Protein changes in human DLD-1 colorectal cancer cells after 6 h of USP9X inhibitor WEHI-092 (1 to 129 of 259)

DLD-1 colorectal cancer cells were treated for 6 hours with 10 µM WEHI-092, a selective small-molecule inhibitor of the deubiquitinase USP9X, and compared with DMSO-treated cells. USP9X removes ubiquitin from many substrates, and its inhibition is expected to lower the levels of proteins it normally protects from degradation.

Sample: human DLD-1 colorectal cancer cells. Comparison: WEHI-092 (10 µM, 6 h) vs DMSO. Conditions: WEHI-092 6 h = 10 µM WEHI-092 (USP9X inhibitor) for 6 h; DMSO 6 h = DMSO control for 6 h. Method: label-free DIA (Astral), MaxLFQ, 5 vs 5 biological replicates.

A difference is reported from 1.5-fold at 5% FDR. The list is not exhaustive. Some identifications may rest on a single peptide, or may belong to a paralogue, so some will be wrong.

Of 9114 proteins compared, 114 were higher and 145 lower in “WEHI-092 6 h” than in “DMSO 6 h”.

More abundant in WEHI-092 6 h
{"Gene name": "MAN1A1", "Name": "Mannosyl-oligosaccharide 1,2-alpha-mannosidase IA", "Fold change": "19x", "Consistent replicates": "5/5"}
{"Gene name": "KIF24", "Name": "Kinesin-like protein KIF24", "Fold change": "4.9x", "Consistent replicates": "4/4"}
{"Gene name": "TYK2", "Name": "Non-receptor tyrosine-protein kinase TYK2", "Fold change": "4.6x", "Consistent replicates": "5/5"}
{"Gene name": "ZNF696", "Name": "Zinc finger protein 696", "Fold change": "2.6x", "Consistent replicates": "5/5"}
{"Gene name": "HACE1", "Name": "E3 ubiquitin-protein ligase HACE1", "Fold change": "2.6x", "Consistent replicates": "5/5"}
{"Gene name": "SLC25A28", "Name": "Mitoferrin-2", "Fold change": "2.5x", "Consistent replicates": "5/5"}
{"Gene name": "CDC42SE2", "Name": "CDC42 small effector protein 2", "Fold change": "2.5x", "Consistent replicates": "5/5"}
{"Gene name": "TMC4", "Name": "Voltage-gated chloride channel TMC4", "Fold change": "2.5x", "Consistent replicates": "5/5"}
{"Gene name": "C16orf87", "Name": "UPF0547 protein C16orf87", "Fold change": "2.4x", "Consistent replicates": "5/5"}
{"Gene name": "RYK", "Name": "Tyrosine-protein kinase RYK", "Fold change": "2.3x", "Consistent replicates": "5/5"}
{"Gene name": "FBXO38", "Name": "F-box only protein 38", "Fold change": "2.3x", "Consistent replicates": "5/5"}
{"Gene name": "TSPAN15", "Name": "Tetraspanin-15", "Fold change": "2.3x", "Consistent replicates": "5/5"}
{"Gene name": "ZNF587", "Name": "Zinc finger protein 587", "Fold change": "2.3x", "Consistent replicates": "5/5"}
{"Gene name": "ZNF275", "Name": "Zinc finger protein 275", "Fold change": "2.3x", "Consistent replicates": "5/5"}
{"Gene name": "RAB11A", "Name": "Ras-related protein Rab-11A", "Fold change": "2.2x", "Consistent replicates": "5/5"}
{"Gene name": "SLC7A7", "Name": "Y+L amino acid transporter 1", "Fold change": "2.2x", "Consistent replicates": "5/5"}
{"Gene name": "CGRRF1", "Name": "Cell growth regulator with RING finger domain protein 1", "Fold change": "2.2x", "Consistent replicates": "5/5"}
{"Gene name": "FAM8A1", "Name": "Protein FAM8A1", "Fold change": "2.2x", "Consistent replicates": "5/5"}
{"Gene name": "MBD4", "Name": "Methyl-CpG-binding domain protein 4", "Fold change": "2.2x", "Consistent replicates": "5/5"}
{"Gene name": "AGTPBP1", "Name": "Cytosolic carboxypeptidase 1", "Fold change": "2.2x", "Consistent replicates": "5/5"}
{"Gene name": "FYN", "Name": "Tyrosine-protein kinase Fyn", "Fold change": "2.2x", "Consistent replicates": "5/5"}
{"Gene name": "TRAIP", "Name": "E3 ubiquitin-protein ligase TRAIP", "Fold change": "2.1x", "Consistent replicates": "5/5"}
{"Gene name": "ZC3H3", "Name": "Zinc finger CCCH domain-containing protein 3", "Fold change": "2.1x", "Consistent replicates": "5/5"}
{"Gene name": "RNFT1", "Name": "E3 ubiquitin-protein ligase RNFT1", "Fold change": "2.1x", "Consistent replicates": "5/5"}
{"Gene name": "NEU3", "Name": "Sialidase-3", "Fold change": "2.1x", "Consistent replicates": "5/5"}
{"Gene name": "SETD5", "Name": "Histone-lysine N-methyltransferase SETD5", "Fold change": "2x", "Consistent replicates": "5/5"}
{"Gene name": "NUS1", "Name": "Dehydrodolichyl diphosphate synthase complex subunit NUS1", "Fold change": "2x", "Consistent replicates": "5/5"}
{"Gene name": "CRY1", "Name": "Cryptochrome-1", "Fold change": "2x", "Consistent replicates": "5/5"}
{"Gene name": "ZNF174", "Name": "Zinc finger protein 174", "Fold change": "1.9x", "Consistent replicates": "5/5"}
{"Gene name": "FHIP1B", "Name": "FHF complex subunit HOOK-interacting protein 1B", "Fold change": "1.9x", "Consistent replicates": "5/5"}
{"Gene name": "NKX3-1", "Name": "Homeobox protein Nkx-3.1", "Fold change": "1.9x", "Consistent replicates": "5/5"}
{"Gene name": "AHDC1", "Name": "Transcription factor Gibbin", "Fold change": "1.9x", "Consistent replicates": "5/5"}
{"Gene name": "FYTTD1", "Name": "UAP56-interacting factor", "Fold change": "1.9x", "Consistent replicates": "5/5"}
{"Gene name": "IFI27L2", "Name": "Interferon alpha-inducible protein 27-like protein 2", "Fold change": "1.8x", "Consistent replicates": "5/5"}
{"Gene name": "MT-ATP8", "Name": "ATP synthase F(0) complex subunit 8", "Fold change": "1.8x", "Consistent replicates": "5/5"}
{"Gene name": "ZNF189", "Name": "Zinc finger protein 189", "Fold change": "1.8x", "Consistent replicates": "5/5"}
{"Gene name": "IPMK", "Name": "Inositol polyphosphate multikinase", "Fold change": "1.8x", "Consistent replicates": "5/5"}
{"Gene name": "CLSTN3", "Name": "Calsyntenin-3", "Fold change": "1.8x", "Consistent replicates": "5/5"}
{"Gene name": "DONSON", "Name": "Protein downstream neighbor of Son", "Fold change": "1.8x", "Consistent replicates": "5/5"}
{"Gene name": "N4BP2L2", "Name": "NEDD4-binding protein 2-like 2", "Fold change": "1.8x", "Consistent replicates": "5/5"}
{"Gene name": "NBPF1", "Name": "NBPF family member NBPF1", "Fold change": "1.8x", "Consistent replicates": "5/5"}
{"Gene name": "KLHDC10", "Name": "Kelch domain-containing protein 10", "Fold change": "1.8x", "Consistent replicates": "5/5"}
{"Gene name": "FAM210B", "Name": "Protein FAM210B, mitochondrial", "Fold change": "1.8x", "Consistent replicates": "5/5"}
{"Gene name": "PAAF1", "Name": "Proteasomal ATPase-associated factor 1", "Fold change": "1.8x", "Consistent replicates": "5/5"}
{"Gene name": "PLEKHB2", "Name": "Pleckstrin homology domain-containing family B member 2", "Fold change": "1.8x", "Consistent replicates": "5/5"}
{"Gene name": "TMEM127", "Name": "Transmembrane protein 127", "Fold change": "1.7x", "Consistent replicates": "5/5"}
{"Gene name": "NHEJ1", "Name": "Non-homologous end-joining factor 1", "Fold change": "1.7x", "Consistent replicates": "5/5"}

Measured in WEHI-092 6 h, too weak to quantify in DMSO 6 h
{"Gene name": "FXYD3", "Description": "FXYD domain-containing ion transport regulator 3", "Replicates detected": "5/5"}
{"Gene name": "TFEB", "Description": "Transcription factor EB", "Replicates detected": "5/5"}
{"Gene name": "ABTB1", "Description": "Ankyrin repeat and BTB/POZ domain-containing protein 1", "Replicates detected": "5/5"}
{"Gene name": "ZBTB44", "Description": "Zinc finger and BTB domain-containing protein 44", "Replicates detected": "5/5"}
{"Gene name": "RNF24", "Description": "RING finger protein 24", "Replicates detected": "5/5"}
{"Gene name": "CDPF1", "Description": "Cysteine-rich DPF motif domain-containing protein 1", "Replicates detected": "4/5"}
{"Gene name": "SETD9", "Description": "SET domain-containing protein 9", "Replicates detected": "4/5"}
{"Gene name": "SHANK2", "Description": "SH3 and multiple ankyrin repeat domains protein 2", "Replicates detected": "4/5"}
{"Gene name": "TUSC3", "Description": "Dolichyl-diphosphooligosaccharide--protein glycosyltransferase subunit TUSC3", "Replicates detected": "4/5"}
{"Gene name": "ARAP3", "Description": "Arf-GAP with Rho-GAP domain, ANK repeat and PH domain-containing protein 3", "Replicates detected": "5/5"}
{"Gene name": "RANBP17", "Description": "Ran-binding protein 17", "Replicates detected": "5/5"}
{"Gene name": "ZNF132", "Description": "Zinc finger protein 132", "Replicates detected": "4/5"}
{"Gene name": "ZNF563", "Description": "Zinc finger protein 563", "Replicates detected": "5/5"}
{"Gene name": "ZNF37A", "Description": "Zinc finger protein 37A", "Replicates detected": "5/5"}
{"Gene name": "INVS", "Description": "Inversin", "Replicates detected": "5/5"}
{"Gene name": "DET1", "Description": "DET1 homolog", "Replicates detected": "4/5"}
{"Gene name": "ZNF697", "Description": "Zinc finger protein 697", "Replicates detected": "5/5"}
{"Gene name": "ZNF211", "Description": "Zinc finger protein 211", "Replicates detected": "5/5"}
{"Gene name": "RIPK4", "Description": "Receptor-interacting serine/threonine-protein kinase 4", "Replicates detected": "5/5"}
{"Gene name": "ARL16", "Description": "ADP-ribosylation factor-like protein 16", "Replicates detected": "4/5"}
{"Gene name": "SLC43A2", "Description": "Large neutral amino acids transporter small subunit 4", "Replicates detected": "5/5"}
{"Gene name": "PHC1", "Description": "Polyhomeotic-like protein 1", "Replicates detected": "4/5"}
{"Gene name": "NRIP1", "Description": "Nuclear receptor-interacting protein 1", "Replicates detected": "4/5"}
{"Gene name": "TYW1B", "Description": "S-adenosyl-L-methionine-dependent tRNA 4-demethylwyosine synthase TYW1B", "Replicates detected": "4/5"}
{"Gene name": "JKAMP", "Description": "JNK1/MAPK8-associated membrane protein", "Replicates detected": "5/5"}
{"Gene name": "PCNX1", "Description": "Pecanex-like protein 1", "Replicates detected": "5/5"}
{"Gene name": "FAM135A", "Description": "Protein FAM135A", "Replicates detected": "5/5"}
{"Gene name": "ATXN7L2", "Description": "Ataxin-7-like protein 2", "Replicates detected": "4/5"}
{"Gene name": "TMEM219", "Description": "Insulin-like growth factor-binding protein 3 receptor", "Replicates detected": "4/5"}

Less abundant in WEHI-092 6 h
{"Gene": "S100PBP", "Protein": "S100P-binding protein", "Fold change": "25x", "Consistent replicates": "5/5"}
{"Gene": "C1orf216", "Protein": "UPF0500 protein C1orf216", "Fold change": "20x", "Consistent replicates": "5/5"}
{"Gene": "ARHGEF28", "Protein": "Rho guanine nucleotide exchange factor 28", "Fold change": "13x", "Consistent replicates": "5/5"}
{"Gene": "SLF2", "Protein": "SMC5-SMC6 complex localization factor protein 2", "Fold change": "7.8x", "Consistent replicates": "5/5"}
{"Gene": "SMAD2", "Protein": "Mothers against decapentaplegic homolog 2", "Fold change": "5.2x", "Consistent replicates": "5/5"}
{"Gene": "RNF187", "Protein": "E3 ubiquitin-protein ligase RNF187", "Fold change": "5x", "Consistent replicates": "5/5"}
{"Gene": "SIX5", "Protein": "Homeobox protein SIX5", "Fold change": "4.4x", "Consistent replicates": "5/5"}
{"Gene": "CFAP97", "Protein": "Cilia- and flagella-associated protein 97", "Fold change": "3.4x", "Consistent replicates": "5/5"}
{"Gene": "CHMP4C", "Protein": "Charged multivesicular body protein 4c", "Fold change": "3.1x", "Consistent replicates": "5/5"}
{"Gene": "COPS9", "Protein": "COP9 signalosome complex subunit 9", "Fold change": "2.8x", "Consistent replicates": "5/5"}
{"Gene": "AKAP11", "Protein": "A-kinase anchor protein 11", "Fold change": "2.8x", "Consistent replicates": "5/5"}
{"Gene": "PCGF2", "Protein": "Polycomb group RING finger protein 2", "Fold change": "2.7x", "Consistent replicates": "4/5"}
{"Gene": "TOMM20", "Protein": "Mitochondrial import receptor subunit TOM20 homolog", "Fold change": "2.7x", "Consistent replicates": "5/5"}
{"Gene": "DNASE1L1", "Protein": "Deoxyribonuclease-1-like 1", "Fold change": "2.6x", "Consistent replicates": "5/5"}
{"Gene": "CEP55", "Protein": "Centrosomal protein of 55 kDa", "Fold change": "2.5x", "Consistent replicates": "5/5"}
{"Gene": "EDF1", "Protein": "Endothelial differentiation-related factor 1", "Fold change": "2.3x", "Consistent replicates": "5/5"}
{"Gene": "ASCL2", "Protein": "Achaete-scute homolog 2", "Fold change": "2.3x", "Consistent replicates": "5/5"}
{"Gene": "PCBD2", "Protein": "Pterin-4-alpha-carbinolamine dehydratase 2", "Fold change": "2.3x", "Consistent replicates": "5/5"}
{"Gene": "TKT", "Protein": "Transketolase", "Fold change": "2.3x", "Consistent replicates": "5/5"}
{"Gene": "STMN3", "Protein": "Stathmin-3", "Fold change": "2.3x", "Consistent replicates": "4/4"}
{"Gene": "TRIAP1", "Protein": "TP53-regulated inhibitor of apoptosis 1", "Fold change": "2.2x", "Consistent replicates": "5/5"}
{"Gene": "PAIP2B", "Protein": "Polyadenylate-binding protein-interacting protein 2B", "Fold change": "2.2x", "Consistent replicates": "4/4"}
{"Gene": "CCDC85B", "Protein": "Coiled-coil domain-containing protein 85B", "Fold change": "2.1x", "Consistent replicates": "5/5"}
{"Gene": "PFDN5", "Protein": "Prefoldin subunit 5", "Fold change": "2.1x", "Consistent replicates": "5/5"}
{"Gene": "NFYB", "Protein": "Nuclear transcription factor Y subunit beta", "Fold change": "2.1x", "Consistent replicates": "5/5"}
{"Gene": "UBXN2B", "Protein": "UBX domain-containing protein 2B", "Fold change": "2x", "Consistent replicates": "5/5"}
{"Gene": "S100A11", "Protein": "Protein S100-A11", "Fold change": "2x", "Consistent replicates": "5/5"}
{"Gene": "MX1", "Protein": "Interferon-induced GTP-binding protein Mx1", "Fold change": "2x", "Consistent replicates": "5/5"}
{"Gene": "CCDC90B", "Protein": "Coiled-coil domain-containing protein 90B, mitochondrial", "Fold change": "2x", "Consistent replicates": "5/5"}
{"Gene": "ACTB", "Protein": "Actin, cytoplasmic 1", "Fold change": "1.9x", "Consistent replicates": "5/5"}
{"Gene": "ICAM2", "Protein": "Intercellular adhesion molecule 2", "Fold change": "1.9x", "Consistent replicates": "5/5"}
{"Gene": "TMA7", "Protein": "Translation machinery-associated protein 7", "Fold change": "1.9x", "Consistent replicates": "5/5"}
{"Gene": "TPCN1", "Protein": "Two pore channel protein 1", "Fold change": "1.9x", "Consistent replicates": "3/3"}
{"Gene": "POLE3", "Protein": "DNA polymerase epsilon subunit 3", "Fold change": "1.9x", "Consistent replicates": "5/5"}
{"Gene": "CNBP", "Protein": "CCHC-type zinc finger nucleic acid binding protein", "Fold change": "1.9x", "Consistent replicates": "5/5"}
{"Gene": "NFX1", "Protein": "Transcriptional repressor NF-X1", "Fold change": "1.9x", "Consistent replicates": "5/5"}
{"Gene": "C1orf53", "Protein": "Uncharacterized protein C1orf53", "Fold change": "1.9x", "Consistent replicates": "4/4"}
{"Gene": "CYREN", "Protein": "Cell cycle regulator of non-homologous end joining", "Fold change": "1.9x", "Consistent replicates": "5/5"}
{"Gene": "N4BP2", "Protein": "NEDD4-binding protein 2", "Fold change": "1.9x", "Consistent replicates": "5/5"}
{"Gene": "ENTR1", "Protein": "Endosome-associated-trafficking regulator 1", "Fold change": "1.9x", "Consistent replicates": "5/5"}
{"Gene": "MRPL52", "Protein": "Large ribosomal subunit protein mL52", "Fold change": "1.8x", "Consistent replicates": "5/5"}
{"Gene": "MED10", "Protein": "Mediator of RNA polymerase II transcription subunit 10", "Fold change": "1.8x", "Consistent replicates": "5/5"}
{"Gene": "RHOA", "Protein": "Transforming protein RhoA", "Fold change": "1.8x", "Consistent replicates": "5/5"}
{"Gene": "CDC27", "Protein": "Cell division cycle protein 27 homolog", "Fold change": "1.8x", "Consistent replicates": "5/5"}
{"Gene": "TTC1", "Protein": "Tetratricopeptide repeat protein 1", "Fold change": "1.8x", "Consistent replicates": "5/5"}
{"Gene": "NBDY", "Protein": "Negative regulator of P-body association", "Fold change": "1.8x", "Consistent replicates": "5/5"}
{"Gene": "TNFRSF12A", "Protein": "Tumor necrosis factor receptor superfamily member 12A", "Fold change": "1.8x", "Consistent replicates": "5/5"}

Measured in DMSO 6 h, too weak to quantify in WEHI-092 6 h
{"Gene": "SEC61G", "Name": "Protein transport protein Sec61 subunit gamma", "Replicates detected": "4/5"}
{"Gene": "GIPC2", "Name": "PDZ domain-containing protein GIPC2", "Replicates detected": "5/5"}
{"Gene": "SEC31A", "Name": "Protein transport protein Sec31A", "Replicates detected": "4/5"}
{"Gene": "TNFAIP2", "Name": "Tumor necrosis factor alpha-induced protein 2", "Replicates detected": "4/5"}
{"Gene": "SVBP", "Name": "Small vasohibin-binding protein", "Replicates detected": "5/5"}
{"Gene": "CCDC66", "Name": "Coiled-coil domain-containing protein 66", "Replicates detected": "5/5"}

The decreased proteins include CEP55, CHMP4C, SMAD2 and ARHGEF28, and the study reports CEP55 as one of the proteins depleted by USP9X inhibition across many cell lines. The largest folds and the 'only in' rows involve low-abundance proteins near the detection limit, where missing values make fold estimates unreliable.